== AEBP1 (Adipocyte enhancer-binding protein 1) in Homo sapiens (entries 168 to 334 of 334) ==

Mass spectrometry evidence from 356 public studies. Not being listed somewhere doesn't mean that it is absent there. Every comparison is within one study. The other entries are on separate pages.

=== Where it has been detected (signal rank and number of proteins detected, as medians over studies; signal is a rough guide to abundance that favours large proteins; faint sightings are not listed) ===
HFFF-TERT fibroblasts (Homo sapiens with Human betaherpesvirus 5); rank 3500 of 7000 (2 studies, 3300 to 3800)
bronchial epithelial cells; rank 3100 of 5500 (1 study)
embryonic stem cells; rank 4100 of 9000 (1 study)
HFF-1 cells; rank 3700 of 7200 (2 studies, 3200 to 4300)
iPSC-derived astrocytes; rank 3200 of 5200 (1 study)
bronchial epithelial cells (Homo sapiens with Severe acute respiratory syndrome coronavirus 2); rank 3300 of 5400 (1 study)
colorectal adenoma; rank 3200 of 5200 (2 studies, 3000 to 3500)
kidney tubular epithelial cells; rank 4300 of 9200 (1 study)
Ewing sarcoma xenograft tumors (Homo sapiens with Mus musculus); rank 3400 of 5600 (1 study)
embryoid bodies; rank 3200 of 4700 (1 study)
Jurkat cells; rank 3700 of 6500 (5 studies, 2400 to 4800)
myotubes; rank 3200 of 4800 (1 study)
NALM-6 cells; rank 4400 of 8100 (1 study)
HFFF-TERT fibroblasts (Homo sapiens with human cytomegalovirus); rank 3800 of 5800 (1 study)
MEL202 R625G-DEG cells; rank 4400 of 7900 (1 study)
colon goblet cells; rank 4100 of 6800 (1 study)
induced pluripotent stem cells; rank 4700 of 8100 (2 studies, 4600 to 4800)
WM239A cells; rank 4500 of 7200 (1 study)
foreskin fibroblasts; rank 4500 of 7200 (1 study)
SEM cells; rank 5000 of 8100 (1 study)
iPSC-derived neural cells; rank 5200 of 8300 (1 study)
KYSE-270 cells; rank 5400 of 8300 (1 study)
liver endothelial cells; rank 5600 of 8400 (1 study)

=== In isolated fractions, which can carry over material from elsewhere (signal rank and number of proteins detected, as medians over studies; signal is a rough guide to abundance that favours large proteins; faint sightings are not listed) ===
aorta, anion exchange late peak; rank 40 of 1200 (1 study)
breast fibroblasts, extracellular vesicles; rank 46 of 1100 (1 study)
osteochondral explant culture medium, culture medium; rank 36 of 450 (1 study)
dental pulp stem cells, culture medium; rank 86 of 2300 (1 study)
stem cells from human exfoliated deciduous teeth, culture medium; rank 83 of 2100 (1 study)
cerebral organoids, extracellular vesicles; rank 66 of 1300 (1 study)
iPSC-derived astrocytes, culture medium; rank 120 of 3100 (1 study)
aorta, anion exchange early peak; rank 77 of 1200 (1 study)
iPSC-derived cardiomyocytes, culture medium; rank 91 of 1500 (1 study)
articular cartilage explants, culture medium; rank 51 of 460 (1 study)
aorta, whole extract; rank 95 of 1200 (1 study)
engineered vascular tissue, ECM-enriched extract (guanidine); rank 270 of 7800 (1 study)
aortic valve, core matrisome extract; rank 86 of 740 (1 study)
aorta, heparin cation exchange peak; rank 140 of 1900 (1 study)
bone marrow mesenchymal stromal cells, culture medium; rank 140 of 1900 (1 study)
cerebrospinal fluid, extracellular vesicles; rank 120 of 1300 (1 study)
atherosclerotic plaque, culture medium; rank 74 of 470 (1 study)
ASC52telo cells, extracellular vesicles; rank 210 of 3700 (1 study)
cancer-associated fibroblasts, culture medium; rank 170 of 2300 (2 studies, 50 to 290)
adipose-derived mesenchymal stromal cells, culture medium; rank 110 of 870 (4 studies, 68 to 150)
adipose-derived stem cells, culture medium; rank 98 of 700 (1 study)
mesenchymal stromal cells, extracellular vesicles; rank 180 of 2200 (1 study)
dermal fibroblasts, culture medium; rank 160 of 1500 (2 studies, 87 to 220)
iPSC-derived astrocytes, extracellular vesicles; rank 250 of 3600 (1 study)
NB-19 cells, culture medium; rank 120 of 750 (1 study)
bone marrow mesenchymal stem cells, culture medium; rank 140 of 870 (1 study)
Kelly cells, culture medium; rank 130 of 690 (1 study)
HF-TERT fibroblasts, cell surface (Homo sapiens with human cytomegalovirus); rank 210 of 1700 (1 study)
cerebrospinal fluid, bead-enriched fraction; rank 200 of 1500 (1 study)
pancreatic stellate cells, culture medium; rank 190 of 1100 (1 study)
glioblastoma cells, culture medium; rank 270 of 2300 (1 study)
3D bone model, culture medium; rank 320 of 2300 (1 study)
fibroblasts, culture medium; rank 180 of 620 (1 study)
endothelial cells, extracellular vesicles; rank 240 of 1100 (1 study)
engineered vascular tissue, soluble extract; rank 670 of 8100 (1 study)
Man-13 embryonic stem cells, culture medium; rank 370 of 2300 (1 study)
1411H cells, culture medium; rank 260 of 990 (1 study)
iPSC-derived cardiac fibroblast matrix, decellularized extracellular matrix; rank 630 of 5700 (1 study)
Jurkat cells, extracellular vesicles; rank 340 of 1600 (1 study)
adipocytes, culture medium; rank 340 of 1600 (1 study)
induced pluripotent stem cells, culture medium; rank 360 of 1600 (1 study)
carotid atherosclerotic plaque, extracellular vesicles; rank 300 of 1100 (1 study)
iPSC-derived astrocytes, extracellular vesicles (Homo sapiens with JC polyomavirus); rank 580 of 3600 (1 study)
skin, cellular extract; rank 380 of 1500 (1 study)
HUVEC, culture medium; rank 580 of 3100 (1 study)
cerebral cortex, microvessels; rank 1400 of 6100 (1 study)
metastatic melanoma tissue, extracellular vesicles; rank 1600 of 6000 (1 study)

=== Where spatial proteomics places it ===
nucleus; NCI-H1568 cells, NCI-H1975 cells, NCI-H2009 cells, NCI-H727 cells
endoplasmic reticulum (UniProt gives secreted and cytoplasm); MRC-5 cells, fibroblasts

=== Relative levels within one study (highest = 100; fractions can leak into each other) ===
NALM-6 cells 100, COG-LL-317 cells 74, Kasumi-10 cells 71, SUP-B15 cells 65, down to TALL-104 cells 19
fibroblastic foci 100, mature scar 14, lung alveoli 10
cancer-associated fibroblasts culture medium 100, lung cancer cell lines culture medium 33, colorectal cancer cell lines culture medium 31, pancreatic cancer cell lines culture medium 26
fractions of aorta: anion exchange late peak 100, anion exchange early peak 63, whole extract 38

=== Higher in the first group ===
osteogenic induction for 14 days vs growth medium (day 0), mock control cells — human ASC/TERT1 adipose-derived mesenchymal stem cells carrying an empty vector — 6.8-fold (n=3)
osteogenic induction for 14 days vs growth medium (day 0), control shRNA cells — human ASC/TERT1 adipose-derived mesenchymal stem cells carrying a control shRNA vector — 3.4-fold (n=3)
triple-negative breast tumor vs matched adjacent non-tumor tissue — surgically resected breast tissue from patients with triple-negative breast cancer — 2.1-fold (n=9)
DZNep vs vehicle, SARS-CoV-2 infected — primary normal human bronchial epithelial cells (NHBE) grown in culture — 1.8-fold (n=6)
hESC-macrophage engraftment vs no macrophages, day 3 — engineered cardiac microtissues from human embryonic stem cell-derived cardiomyocytes and fibroblasts — 1.7-fold (n=7)
primary colorectal cancer tumour vs normal colon tissue — formalin-fixed paraffin-embedded tissue from colorectal cancer patients — 4.3-fold (n=16)
colorectal adenocarcinoma vs matched benign colonic mucosa — colorectal adenocarcinoma tissue of colorectal cancer patients vs colonic mucosa of colorectal cancer patients — 5.4-fold (n=15)
Torin plus ATR inhibitor vs Torin alone — cultured human cells (FamC set) — 1.3-fold (n=4)
Torin plus ATR inhibitor vs Torin alone — cultured human cells (FamB set) — 1.4-fold (n=4)
conversion into adipocyte-like cells vs non-converted fibroblasts — normal human dermal fibroblasts cultured in vitro — 12-fold (n=6)
embryoid body differentiation vs undifferentiated stem cells — embryoid bodies differentiated from human H9 embryonic stem cells vs human H9 embryonic stem cells — 1.6-fold (n=3)
Barrett's esophagus vs normal esophagus — esophageal biopsies from humans — 2-fold (n=5)
10 uM niclosamide vs DMSO — human foreskin fibroblasts (HFF) — quantified only in Niclosamide 10 (n=3, technical repeats)
non-peripartum cardiomyopathy vs healthy donors — left ventricular myocardium of adult women — 2.2-fold (n=4)
MG132 (from 2 h after infection) vs no MG132, in vaccinia virus infection at 12 h — human HFFF-TERT fibroblasts — 1.7-fold (n=3)
10 mM FAC with copper vs untreated — human Huh7 hepatoma cells — 1.5-fold (n=4)
DMAG-17 (3 days) vs untreated — proliferative early-passage human IMR90 lung fibroblasts — 1.6-fold (n=3)
serum starvation (0.01% FBS, 1 day) vs complete medium — proliferative early-passage human IMR90 lung fibroblasts — 1.7-fold (n=3)
replicative senescent vs proliferative cells — human IMR90 lung fibroblasts — 4.6-fold (n=4)
day 60 vs day 5 of maturation, wild type — human iPSC-derived cardiomyocytes — 6.2-fold (n=3)
day 60 vs day 5 of maturation, cTnC D65A mutant — human iPSC-derived cardiomyocytes — 4.1-fold (n=3)
pitavastatin (24 h) vs DMSO, in BRAF-inhibitor resistant cells — human K029A melanoma cells — 1.7-fold (n=3)
day 34 vs day 22 of differentiation — kidney organoids differentiated from human induced pluripotent stem cells — 4.7-fold (n=3)
liver metastasis vs normal adjacent colon mucosa — liver tissue of patients with metastatic colorectal cancer vs colon tissue of patients with metastatic colorectal cancer — 9.8-fold (n=4)
severe alcohol-related hepatitis vs healthy liver — RIPA-soluble protein fraction of human liver tissue — 9.3-fold (n=11)
alcohol-related cirrhosis vs healthy liver — RIPA-soluble protein fraction of human liver tissue — 4.5-fold (n=11)
TGFb vs serum-free medium alone — human LX2 hepatic stellate cells — 3.8-fold (n=3)
TGF-β1 vs untreated — human LX-2 hepatic stellate cell line lysates — 3.5-fold (n=6)
TGF-β1 vs untreated — conditioned medium of human LX-2 hepatic stellate cell line — 2.4-fold (n=4)
IGF1 supplementation vs none, day 3 of differentiation — primary human myotubes differentiated in culture from skeletal muscle myoblasts in serum-free medium — 1.9-fold (n=4)
ONECUT2 induction with doxycycline vs uninduced — human NCI-H510 small cell lung cancer cells with doxycycline-inducible ONECUT2 — quantified only in ONECUT2 induced (n=4)
DOT1L inhibitor plus EZH2 inhibitor vs DMSO — human OCI-Ly18 diffuse large B cell lymphoma cells — 3.5-fold (n=4)
acinar cell carcinoma vs normal — formalin-fixed paraffin-embedded pancreas tissue from people — 9-fold (n=9)
pancreatoblastoma vs normal — formalin-fixed paraffin-embedded pancreas tissue from people — 11-fold (n=9)
pancreatic ductal adenocarcinoma vs normal — formalin-fixed paraffin-embedded pancreas tissue from people — 49-fold (n=9)
day 8 vs day 0 of neuronal induction, 2D culture — human ReNcell neural stem cells differentiated into neurons — 1.7-fold (n=2)
10 µM TBBPA vs DMSO (8 days) — in vitro differentiated human SGBS adipocytes — 1.7-fold (n=4)
10 µM TCBPA vs DMSO (8 days) — in vitro differentiated human SGBS adipocytes — 2-fold (n=4)
Bardoxolone vs DMSO — human U2OS cells — 2-fold (n=4)
fibroid vs myometrium — uterine fibroid tissue from women undergoing surgery vs uterine myometrium tissue from women undergoing surgery for uterine fibroids — 1.4-fold (n=39)

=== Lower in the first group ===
HSL siRNA knockdown vs control GFP siRNA — conditioned medium of human adipocytes differentiated in culture from adipose-derived stem cells — 2.2-fold (n=8)
adrenocortical tumour vs normal adrenal tissue — adrenal gland tissue from children — 2.6-fold (n=32)
about 26 weeks vs about 20 weeks of gestation — albumin-depleted amniotic fluid from pregnant women — 1.7-fold (n=7)
about 31-33 weeks vs about 20 weeks of gestation — albumin-depleted amniotic fluid from pregnant women — 2.1-fold (n=7)
inflammatory cytokines (TNF-alpha, IL-6, sIL-6R) vs untreated — culture medium of human articular cartilage explants — 3.9-fold (n=3, technical repeats)
SARS-CoV-2 infection vs mock — primary human brain astrocytes cultured from healthy cortical tissue — 2.4-fold (n=3)
complicated lesion vs atheromatous plaque — human carotid artery tissue — quantified only in Atheroma (n=5)
0.1% blood spike-in vs no blood — cerebrospinal fluid from human donors — 1.8-fold (n=4)
cortical organoids (IDMA medium) vs undifferentiated iPSCs — 10-week cortical organoids differentiated from human induced pluripotent stem cells vs human induced pluripotent stem cells (UCLiOO017-A-1 line) — quantified only in iPSC (n=3)
rosiglitazone vs solvent control — adipocytes differentiated in culture from stromal vascular fraction cells of human subcutaneous adipose tissue — 1.5-fold (n=7)
Inflachromene (5 days) vs untreated — proliferative early-passage human IMR90 lung fibroblasts — quantified only in untreated (n=3)
day 1 vs day 0 of neuronal differentiation — H9 human embryonic stem cells differentiating into induced neurons by NGN2 induction — 2.4-fold (n=2)
day 2 vs day 0 of neuronal differentiation — H9 human embryonic stem cells differentiating into induced neurons by NGN2 induction — 3.7-fold (n=2)
day 4 vs day 0 of neuronal differentiation — H9 human embryonic stem cells differentiating into induced neurons by NGN2 induction — 5-fold (n=2)
day 6 vs day 0 of neuronal differentiation — H9 human embryonic stem cells differentiating into induced neurons by NGN2 induction — 5.3-fold (n=2); this study has 3 more such comparisons
day 7 of neuronal induction vs undifferentiated iPSCs — human iPSC-derived cells carrying doxycycline-inducible NGN2, cultured feeder-free — 1.7-fold (n=3)
iPSC 201B7 vs parental dermal fibroblasts — human induced pluripotent stem cells 201B7 vs human dermal fibroblasts HDF1388 in culture — 3.7-fold (n=3)
aneurysm tissue without thrombus vs control aorta — infrarenal abdominal aorta tissue from human adults — 2.1-fold (n=5)
pitavastatin plus GGPP vs pitavastatin alone, in BRAF-inhibitor resistant cells — human K029A melanoma cells — 1.5-fold (n=3)
hepatocellular carcinoma vs intrahepatic cholangiocarcinoma on normal liver — fresh-frozen tumour tissue from patients with liver or bile duct cancers — 18-fold (n=6)
A-83-01 vs no inhibitor, both with TGFb — human LX2 hepatic stellate cells — 1.9-fold (n=3)
12 h after enzymatic dissociation vs undissociated monolayer — human induced pluripotent stem cell-derived retinal pigment epithelium monolayers — 1.6-fold (n=3)
48 h after enzymatic dissociation vs undissociated monolayer — human induced pluripotent stem cell-derived retinal pigment epithelium monolayers — 1.4-fold (n=3)
differentiation for 10 days vs undifferentiated, wild type — human SH-SY5Y neuroblastoma cells — 3.7-fold (n=3)
7 days after wounding vs 1 day after wounding — full-thickness skin biopsies from leg wounds of healthy older adults — 1.6-fold (n=14)
synovial sarcoma vs undifferentiated pleomorphic sarcoma — formalin-fixed paraffin-embedded soft tissue sarcoma tumours from patients — 1.6-fold (n=8)
periprosthetic joint infection vs non-infectious arthroplasty failure — sonicate fluid from arthroplasty components removed at revision surgery from people — 2.9-fold (n=24)
TNF plus cycloheximide (24 h) vs before treatment — culture supernatant of human THP-1 cells — 2-fold (n=4)
H2O2 (60 min) vs untreated — chromatin fraction of human U2OS cells — quantified only in untreated (n=4)

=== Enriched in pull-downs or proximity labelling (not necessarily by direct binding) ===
nanoparticle set B enrichment vs no nanoparticles — human cerebrospinal fluid peptides in the flow-through of mixed-mode anion exchange glycopeptide enrichment — 4.1-fold (n=2)
anti-ZNF768 antibody pull-down vs anti-Pes1 control antibody pull-down — anti-immunoprecipitates from human U2OS cells — quantified only in U2OS ZNF768 IP (n=3)

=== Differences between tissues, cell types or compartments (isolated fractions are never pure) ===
anion exchange late peak vs protein extract — guanidine-HCl extracts of thoracic aortic aneurysm tissue from patients — 2.7-fold higher (n=3)
anion exchange early peak vs protein extract — guanidine-HCl extracts of thoracic aortic aneurysm tissue from patients — 1.7-fold higher (n=3)
anion exchange late peak vs early peak — guanidine-HCl extracts of thoracic aortic aneurysm tissue from patients — 1.6-fold higher (n=3)
CAF secretome vs colorectal cancer cell secretome — Homo sapiens culture medium — 3-fold higher (n=9)
P1 subpopulation vs unfractionated bulk sEVs — Homo sapiens cardiac progenitor cells extracellular vesicles — 5.5-fold lower (n=4)
P3 subpopulation vs unfractionated bulk sEVs — Homo sapiens cardiac progenitor cells extracellular vesicles — 6.5-fold lower (n=4)
isolated cerebral vessels vs bulk cortical tissue — cortical brain tissue of healthy adult humans — 27-fold higher (n=4)
extracellular vesicles vs input CSF — Homo sapiens cerebrospinal fluid — 8.6-fold higher (n=2, technical repeats)
cultured fibroblasts vs cultured keratinocytes — Homo sapiens — 8.2-fold lower (n=5)
epithelium overlying fibroblastic foci vs IPF alveoli — laser-capture microdissected formalin-fixed lung tissue from humans — 2.8-fold higher (n=11)
fibroblastic focus vs adjacent alveoli — Homo sapiens — 8.7-fold higher (n=6)
fibroblastic foci vs IPF alveoli — laser-capture microdissected formalin-fixed lung tissue from humans — 7.2-fold higher (n=12)
foreskin fibroblasts vs H9 embryonic stem cells — Homo sapiens — 1.5-fold higher (n=3)
hepatic stellate cells vs hepatocytes — Homo sapiens — quantified only in Stellate cells (n=3)
100,000 g pellet vs 10,000 g pellet — extracellular vesicles from conditioned medium of human Jurkat cells — 2.6-fold higher (n=3)
extracellular vesicle fraction vs soluble factor fraction — serum-free conditioned medium of human MRC5 lung fibroblasts — 5.2-fold lower (n=5)
stroma vs tumor epithelium — Homo sapiens — 21-fold higher (n=15)
skull vs pelvis — Homo sapiens — 3.9-fold higher (n=15)
skull vs vertebra — Homo sapiens — 1.8-fold higher (n=15)
subacromial bursa vs supraspinatus tendon — Homo sapiens — 3.8-fold lower (n=7)